RNF40 E3 ubiquitin protein ligase, Bos taurus [E1BCI2]

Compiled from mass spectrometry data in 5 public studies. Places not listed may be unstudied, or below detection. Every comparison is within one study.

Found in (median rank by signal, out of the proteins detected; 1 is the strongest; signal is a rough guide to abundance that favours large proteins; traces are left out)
* 8-12 cell embryo  rank 980 of 1600 (1 study)
* kidney  rank 2300 of 5200 (1 study)
* testis  rank 2600 of 4400 (1 study)
* myoblasts  rank 3000 of 4800 (1 study)

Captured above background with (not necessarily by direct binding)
* immunoprecipitates from bovine testis | anti-alpha4s pull-down vs OX8 control antibody pull-down | 33x (n=4)